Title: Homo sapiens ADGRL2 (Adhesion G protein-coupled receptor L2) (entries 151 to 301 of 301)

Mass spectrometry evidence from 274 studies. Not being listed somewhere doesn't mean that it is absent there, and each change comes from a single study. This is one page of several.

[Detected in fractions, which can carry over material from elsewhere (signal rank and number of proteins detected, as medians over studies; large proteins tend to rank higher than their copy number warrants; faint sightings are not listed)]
* HaCaT cells, cell surface  no. 130 of 1100 (1 study)
* SH-SY5Y cells, plasma membrane  no. 340 of 4600 (1 study)
* HEK293T cells, extracellular vesicles  no. 270 of 2500 (3 studies, 180 to 620)
* SK-N-AS cells, plasma membrane  no. 380 of 4400 (1 study)
* SH-SY5Y cells, mitochondria  no. 340 of 3000 (1 study)
* NB-EBC1 cells, plasma membrane  no. 620 of 5000 (1 study)
* NBL-S cells, plasma membrane  no. 700 of 4800 (1 study)
* Huh7 cells, cytoplasm  no. 810 of 5700 (1 study)
* HEK293 cells, culture medium  no. 560 of 2500 (1 study)
* iPSC-derived cardiomyocytes, culture medium  no. 440 of 1500 (1 study)
* MDA-MB-468 cells, culture medium  no. 560 of 2400 (1 study)
* virions (Zaire ebolavirus with Homo sapiens)  no. 660 of 3300 (1 study)
* HEK293T cells, lysosomes  no. 600 of 2600 (1 study)
* iPSC-derived astrocytes, extracellular vesicles (Homo sapiens with JC polyomavirus)  no. 730 of 3600 (1 study)
* iPSC-derived astrocytes, extracellular vesicles  no. 740 of 3600 (1 study)
* amniotic fluid, extracellular vesicles  no. 840 of 4100 (2 studies, 820 to 860)
* Expi293F cells, extracellular vesicles  no. 750 of 2900 (1 study)
* NLF cells, plasma membrane  no. 950 of 4300 (1 study)
* MDA-MB-231 cells, culture medium  no. 770 of 2700 (1 study)
* LAPC-4 cells, extracellular vesicles  no. 1200 of 5600 (1 study)
* neuroblastoma xenograft, plasma membrane  no. 1100 of 4400 (1 study)
* rhabdomyosarcoma cells, membranes  no. 1100 of 4500 (1 study)
* SK-N-BE(2)-C cells, plasma membrane  no. 1200 of 4900 (1 study)

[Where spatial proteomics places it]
* plasma membrane  Flp-In 293 cells, U2OS cells, HEK293 cells, CFBE41o- cells

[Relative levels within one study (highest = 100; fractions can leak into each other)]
* autonomic ganglia cancer cell lines 100, liver cancer cell lines 31, endometrium cancer cell lines 28, biliary tract cancer cell lines 28, down to stomach cancer cell lines 4
* HCC1187 cells 100, BT-549 cells 83, HCC70 cells 66, HCC1937 cells 26, down to LCC2 cells 17
* CAL-51 cells 100, HCC1143 cells 35, MDA-MB-157 cells 31, HCC1419 cells 20, down to T47D cells 14
* BT-549 cells 100, SUM185PE cells 38, MDA-MB-468 cells 33, HCC1599 cells 28, down to MDA-MB-453 cells 18
* embryoid bodies 100, induced pluripotent stem cells 67, foreskin fibroblasts 26
* embryoid bodies 100, embryonic stem cells 100, foreskin fibroblasts 52
* embryoid bodies 100, embryonic stem cells 73, foreskin fibroblasts 50
* MM6 cells 100, Mono-Mac-6 cells 80, MM1 cells 29, THP-1 cells 22, down to SKM-1 cells 9
* TALL-104 cells 100, BE-13 cells 92, MOLT-14 cells 28, COG-LL-356h cells 8, down to REH cells 4
* SK-N-AS cells 100, HEK293T cells 17, Jurkat cells 10, CAL-33 cells 8
* HLF cells 100, PLC/PRF/5 cells 64, Huh7 cells 45, SNU-182 cells 40, down to PH5CH hepatocytes 1
* SK-MEL-147 cells 100, LPS141 cells 97, BLM cells 65
* HLF cells 100, PLC/PRF/5 cells 64, Huh7 cells 45, SNU-182 cells 40, down to PH5CH cells 1
* IGROV1 cells 100, KURAMOCHI cells 82, NIH:OVCAR-3 cells 81, OVSAHO cells 64, down to JHOC-5 cells 2
* fractions of neural stem cells: nucleus 100, whole 61, cytosol 34
* fractions of HEK293T cells: SEC61b-positive ER membrane vesicles 100, microsomes 54, whole 38
* fractions of MDA-MB-231 cells: motile vesicles 100, large extracellular vesicles 83, small extracellular vesicles 59, blebbisomes 45

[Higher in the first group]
* human 22Rv1 prostate cancer cells vs human RWPE-1 benign prostate epithelial cells | 22Rv1 prostate cancer cells vs benign RWPE-1 cells, both in MEM | 2.6x (n=3)
* human A1847 ovarian cancer cells | dBET6-resistant vs parental | 2.7x (n=4)
* human A1847 ovarian cancer cells | thalidomide-degrader-resistant vs parental | 2.6x (n=4)
* embryoid bodies differentiated from human hi12 iPSCs vs human hi12 induced pluripotent stem cells | embryoid bodies vs iPSCs | 1.4x (n=3)
* embryoid bodies differentiated from human HS980 embryonic stem cells vs human HS980 embryonic stem cells | embryoid body differentiation vs undifferentiated stem cells | 1.3x (n=3)
* human Hap1 cells | chloroquine vs untreated, both DDI2 knockout | 1.8x (n=2)
* human HCC827 lung adenocarcinoma cells | gefitinib-resistant HCC827/GR vs parental HCC827 | quantified only in GR resistant (n=3)
* human HEK293T cells | chronic heat stress 39 °C for 1 day vs 37 °C, wild type | 1.6x (n=3)
* human HEK293T cells | chronic heat stress 39 °C for 4 days vs 37 °C, wild type | 1.5x (n=3)
* proliferative early-passage human IMR90 lung fibroblasts | DMAG-17 (3 days) vs untreated | 2x (n=3)
* H9 human embryonic stem cells differentiating into induced neurons by NGN2 induction | day 4 vs day 0 of neuronal differentiation | 1.9x (n=2)
* H9 human embryonic stem cells differentiating into induced neurons by NGN2 induction | day 6 vs day 0 of neuronal differentiation | 2x (n=2)
* H9 human embryonic stem cells differentiating into induced neurons by NGN2 induction | day 8 vs day 0 of neuronal differentiation | 1.5x (n=2)
* H9 human embryonic stem cells differentiating into induced neurons by NGN2 induction | day 10 vs day 0 of neuronal differentiation | 1.5x (n=2)
* H9 human embryonic stem cells differentiating into induced neurons by NGN2 induction | day 12 vs day 0 of neuronal differentiation | 1.5x (n=2)
* human iPSC-derived NGN2-induced glial-free excitatory neurons (igNeurons) differentiated from iPSCs | day 15 vs day 9 of differentiation | 1.5x (n=3)
* human iPSC-derived NGN2-induced glial-free excitatory neurons (igNeurons) differentiated from iPSCs | day 40 neurons vs undifferentiated iPSCs | 1.7x (n=3)
* human iPSC-derived cells carrying doxycycline-inducible NGN2, cultured feeder-free | day 7 of neuronal induction vs undifferentiated iPSCs | 2.3x (n=3)
* human iPSC-derived cells carrying doxycycline-inducible NGN2, cultured feeder-free | day 14 of neuronal induction vs undifferentiated iPSCs | 2.7x (n=3)
* human NGN3-inducible iPSC-derived neurons (NGN3m line) differentiated in culture | day 5 vs day 3 of doxycycline-induced NGN3 differentiation | 1.9x (n=3)
* human Ff-I01 iPSCs differentiated into hepatocyte-like cells in 2D culture | day 13 of differentiation vs day 0 iPSCs | 1.8x (n=3)
* human LUHMES cells differentiated towards neurons in culture | day 15 of differentiation vs day 0, wild type | 3.4x (n=3)
* human MDA-MB-231 breast cancer cells | palbociclib (7 days) vs DMSO, in serum-containing medium | 1.5x (n=2)
* human PANC-1 pancreatic cancer cells | RMC-7977 (168 h) vs DMSO | 2x (n=3)
* human ReNcell neural stem cells differentiated into neurons | day 8 vs day 0 of neuronal induction, 2D culture | 1.4x (n=2)
* human ReNcell neural stem cells differentiated into neurons | day 3 vs day 0 of neuronal induction, 3D culture | 1.3x (n=2)
* human ReNcell neural stem cells differentiated into neurons | day 18 vs day 0 of neuronal induction, 3D culture | 1.5x (n=2)
* human RPE1 cells arrested in G1 with palbociclib | palbociclib 6 days vs 2 days | 1.6x (n=3)
* human pluripotent stem cells differentiating into cerebral organoids | 8 days vs 0 min of differentiation | 1.5x (n=4)
* culture supernatant of human THP-1 cells | TNF plus cycloheximide (4 h) vs before treatment | 4x (n=4)
* culture supernatant of human THP-1 cells | TNF plus cycloheximide (24 h) vs before treatment | 3.2x (n=4)
* PMA-differentiated human THP-1 macrophages | MVA infection (12 h) vs mock-infected (12 h) | 1.6x (n=2)
* PMA-differentiated human THP-1 macrophages | MVA infection with cytosine arabinoside (12 h) vs mock-infected (12 h) | 1.6x (n=2)

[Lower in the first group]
* extracellular vesicles isolated from human amniotic fluid | term vs second trimester gestation | 7.3x (n=6)
* surgically resected breast tissue from patients with triple-negative breast cancer | triple-negative breast tumor vs matched adjacent non-tumor tissue | 3.6x (n=9)
* engineered cardiac microtissues from human embryonic stem cell-derived cardiomyocytes and fibroblasts | hESC-macrophage engraftment vs no macrophages, day 3 | 2x (n=7)
* esophageal biopsies from humans | Barrett's esophagus vs normal esophagus | 1.6x (n=5)
* crude chromatin fraction of human HEK293 cells | heat shock vs control | 1.9x (n=3)
* human HEK293 wild-type cells | hypoxia (1% O2, 1 week) vs normoxia (21% O2) | 1.6x (n=3)
* human HEK293T cells | MG132 vs DMSO in cysteine-free medium | 1.8x (n=4)
* human Huh7.5 hepatoma cells transduced with lentivirus | dengue virus 2 infection vs mock, in empty-vector control cells | 1.9x (n=5)
* NP-40-insoluble fraction of human IMR90 lung fibroblasts | replicative senescent vs proliferative | 1.6x (n=4)
* induced hepatocytes differentiated from human iPSCs in culture vs human induced pluripotent stem cells | induced hepatocytes vs iPSCs, both control | 3.3x (n=5)
* human hiPSC-derived Ngn2-induced neurons vs human hiPSCs | Ngn2-induced neurons (18 days) vs hiPSCs | 1.9x (n=2)
* human iPSC-derived cardiomyocytes | day 60 vs day 5 of maturation, cTnC D65A mutant | 15x (n=3)
* human induced pluripotent stem cells differentiated into keratinocytes in culture | day 17 of differentiation vs day 0 | 1.6x (n=5)
* human KOLF2.1J iPSCs differentiated into neurons in culture | day 7 of neuronal differentiation vs undifferentiated iPSCs | 1.6x (n=5)
* human NGN3-inducible iPSC-derived neurons (NGN3m line) differentiated in culture | day 1 vs day 0 of doxycycline-induced NGN3 differentiation | 1.9x (n=3)
* human NGN3-inducible iPSC-derived neurons (NGN3m line) differentiated in culture | day 3 vs day 0 of doxycycline-induced NGN3 differentiation | 2x (n=3)
* human Ff-I01 iPSCs differentiated into hepatocyte-like cells in 2D culture | day 4 of differentiation vs day 0 iPSCs | 1.9x (n=2)
* lung tissue of non-small cell lung cancer patients | lung tumor vs normal tumor-adjacent tissue | 2.1x (n=25)
* human MCF7 breast cancer cells | long-term estrogen-deprived (LTED) vs parental, both serum-starved and unstimulated | quantified only in parental 0 min (n=3)
* human MCF7 breast cancer cells | tamoxifen-resistant (TAMR) vs parental, both serum-starved and unstimulated | quantified only in parental 0 min (n=3)
* human MCF7 breast cancer cells | long-term estrogen-deprived (LTED) cells in their own estrogen-free medium vs parental cells in normal medium | quantified only in parental (n=3)
* human MCF7 breast cancer cells | tamoxifen-resistant (TAMR) cells with 4-hydroxytamoxifen vs parental cells in normal medium | quantified only in parental (n=3)
* serum-free culture medium of human MDA-MB-231 breast cancer cells | palbociclib (7 days) vs DMSO | 1.3x (n=3)
* human SH-SY5Y neuroblastoma cells | differentiated vs undifferentiated, wild type | 1.9x (n=3)
* human U251 glioblastoma cells under continuous temozolomide treatment | temozolomide for 6 days vs untreated | 1.8x (n=5)
* human WERI-RB1 retinoblastoma cells | etoposide-resistant WERI-ETOR vs parental WERI-RB1 | quantified only in WERI-RB1 (n=5)

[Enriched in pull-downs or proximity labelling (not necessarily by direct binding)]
* BirA*-FLAG bait BioID streptavidin pull-downs from human Flp-In T-REx 293 cells | Kir2.1 wild-type BioID vs transmembrane control BioID | 22x (n=3)
* BirA*-FLAG bait BioID streptavidin pull-downs from human Flp-In T-REx 293 cells | Kir2.1 Δ314-315 mutant BioID vs transmembrane control BioID | 4.8x (n=3)
* anti-FLAG pull-downs from human Flp-In T-REx HEK293 cells inducibly expressing V5-FLAG-tagged GCase or empty vector | wild-type GCase pull-down vs empty vector control | 6.6x (n=2)
* anti-FLAG pull-downs from human Flp-In T-REx HEK293 cells inducibly expressing V5-FLAG-tagged GCase or empty vector | E326K GCase pull-down vs empty vector control | 6.5x (n=2)
* anti-FLAG pull-downs from human Flp-In T-REx HEK293 cells inducibly expressing V5-FLAG-tagged GCase or empty vector | L444P GCase pull-down vs empty vector control | 6.6x (n=2)
* streptavidin pull-downs from human Flp-In T-REx HEK293 cells expressing BirA* fusion proteins, treated with tetracycline and biotin | EPHB6-BirA*-FLAG pull-down vs YFP-BirA*-FLAG control | 27x (n=3)
* streptavidin pull-downs of biotinylated proteins from human HEK293 cells | TurboID-CFTR WT pull-down vs non-transfected cells | 2.9x (n=4)
* Strep-Tactin pull-downs from human HEK293 Jump-In cells expressing Strep-HA tagged bait | SLC6A8 wild-type pull-down vs GFP alone | quantified only in SLC6A8 WT (n=2)
* streptavidin pull-downs of miniTurbo proximity labelling in human Flp-In T-REx 293 cells | LYN-miniTurbo pull-down vs GFP-miniTurbo, both DMSO | 7.1x (n=3)
* cell surface of human 293T cells | biotinylated glycoproteins vs non-biotinylated background, parental cells | 590x (n=4)
* cell surface of human 293T cells | biotinylated glycoproteins vs non-biotinylated background, TECPR2 mutant cells | 600x (n=4)
* streptavidin pull-downs from human HEK293T cells | miniTurbo-CSNK1G1 (30 min biotin) vs miniTurbo-V5 alone (60 min biotin) | quantified only in CK1γ1 bait (n=3)
* streptavidin pull-downs from human HEK293T cells | miniTurbo-CSNK1G3 (30 min biotin) vs miniTurbo-V5 alone (60 min biotin) | quantified only in CK1γ3 bait (n=3)
* anti-GFP BiCAP pull-downs from human HEK293T cells co-expressing V1 and V2 constructs | FAM134B BiCAP pull-down vs control vector pull-down | 6.1x (n=3)
* anti-GFP BiCAP pull-downs from human HEK293T cells co-expressing V1 and V2 constructs | FAM134B BiCAP pull-down vs control vector pull-down, both with Torin 1 | quantified only in FAM134B Torin (n=3)
* streptavidin pull-downs of APEX2-biotinylated proteins from human HEK293T cells | late endosome/lysosome APEX2 (LAMTOR1) vs cytosolic APEX2 (NES) | 2.2x (n=3)
* streptavidin pull-downs from human HEK293 T-REx cells expressing BirA*-FLAG fusions, induced with tetracycline and treated with biotin | EPHA2-BirA*-FLAG BioID vs YFP-BirA*-FLAG control | 19x (n=3)
* streptavidin pull-downs of newly synthesized extracellular matrix proteins from human NCI-H358 lung carcinoma cells grown in decellularized rat lung scaffolds | Ac4GalNAz-labelled pull-down vs vehicle (DMSO) pull-down | 3.9x (n=3)
* StcE E447D mucin pull-downs from human OVCAR-3 ovarian cancer cell lysate vs human OVCAR-3 ovarian cancer cell lysate | StcE E447D pull-down vs unenriched lysate | 22000x (n=3)
* StcE E447D mucin pull-downs from human SK-BR-3 breast cancer cell lysate vs human SK-BR-3 breast cancer cell lysate | StcE E447D pull-down vs unenriched lysate | 130x (n=3)

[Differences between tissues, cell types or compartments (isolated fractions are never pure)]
* cortical brain tissue of healthy adult humans | isolated cerebral vessels vs bulk cortical tissue | 3.4x higher (n=4)
* Homo sapiens | fibroblasts vs iPSCs | 2.6x lower (n=3)
* Homo sapiens | foreskin fibroblasts vs H9 embryonic stem cells | 1.9x lower (n=3)
* Homo sapiens | foreskin fibroblasts vs HS980 embryonic stem cells | 1.5x lower (n=3)
* Homo sapiens | HLE cells vs PH5CH hepatocytes | 33x higher (n=3)
* Homo sapiens | HUVECs vs iPSCs | 2.7x lower (n=3)
* Homo sapiens iPSC-derived cortical neurons | neurites vs somata, wild-type ZNF804A | 2.6x higher (n=5)
* Homo sapiens | KURAMOCHI vs CAOV3 cells | 4.1x higher (n=6)
* extracellular vesicles from human MDA-MB-231 breast cancer cells | MoVes vs small EVs | 1.6x higher (n=3)
* human neural stem cells | nucleus vs whole cell input | 1.6x higher (n=4)
* human neural stem cells | nucleus vs cytosol | 2.9x higher (n=4)

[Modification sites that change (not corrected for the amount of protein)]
* S1275 phosphorylation (O95490): human PANC-1 pancreatic carcinoma cells | vvDD-IL2 vaccinia virus infection vs mock | 1.5x higher (n=4)
* S1334 phosphorylation (O95490): human HaCaT cells | 10% serum (10 min) vs untreated | 3.2x higher (n=4)
* S1334 phosphorylation (O95490): human PANC-1 pancreatic carcinoma cells | vvDD-IL2 vaccinia virus infection vs mock | 1.5x higher (n=4)
* S1334 phosphorylation (O95490): human pluripotent stem cells differentiating into cerebral organoids | 1 day vs 0 min of differentiation | 1.4x higher (n=4)
* S1334 phosphorylation (O95490): human pluripotent stem cells differentiating into cerebral organoids | 8 days vs 0 min of differentiation | 1.9x higher (n=4)
* S1365 phosphorylation (O95490): human cardiac myocytes (HCM) in culture | 10% serum (10 min) vs untreated | 11x higher (n=4)
* S1374 phosphorylation (O95490): differentiated human SGBS adipocytes at day 12 | 2 µM rosiglitazone vs solvent control | 1.9x lower (n=4)
* S1430 phosphorylation (O95490): human 59M ovarian cancer cells | CT45 siRNA vs control siRNA, untreated | 1.8x lower (n=4)
* S1430 phosphorylation (O95490): human cardiac myocytes (HCM) in culture | 10% serum (10 min) vs untreated | 1.6x lower (n=4)
* S1430 phosphorylation (O95490): human NCI-H358 lung cancer cells | MRTX1257 (72 h) vs DMSO | 2.5x higher (n=4)
* S1430 phosphorylation (O95490): human MCF7 breast cancer cells | long-term estrogen-deprived (LTED) vs parental, both serum-starved and unstimulated | 24x lower (n=3)
* S1430 phosphorylation (O95490): human ML-1 cells | 10% serum (10 min) vs untreated | 1.6x lower (n=4)
* S1430 phosphorylation (O95490): human pluripotent stem cells differentiating into cerebral organoids | 4 days vs 0 min of differentiation | 1.4x higher (n=4)
* S1430 phosphorylation (O95490): human pluripotent stem cells differentiating into cerebral organoids | 8 days vs 0 min of differentiation | 1.8x higher (n=4)
* S1430 and/or Y1433 phosphorylation (O95490): differentiated human SGBS adipocytes at day 12 | 2 µM rosiglitazone vs solvent control | 1.8x lower (n=4)
* S1430 and/or Y1433 phosphorylation (O95490): differentiated human SGBS adipocytes at day 12 vs human SGBS preadipocytes | differentiated adipocytes (solvent) vs preadipocytes | 4.6x higher (n=4)
* S1458 phosphorylation (O95490): human ML-1 cells | 10% serum (10 min) vs untreated | 2x lower (n=4)
* T1132 phosphorylation (O95490): human pluripotent stem cells differentiating into cerebral organoids | 8 days vs 0 min of differentiation | 2x higher (n=4)
* Y1406 phosphorylation (O95490): human OVCAR-8 ovarian cancer cells | brigatinib (2.5 µM, 24 h) vs untreated | 1.9x higher (n=3)
* Y1433 phosphorylation (O95490): human cardiac myocytes (HCM) in culture | 10% serum (10 min) vs untreated | 3.1x higher (n=4)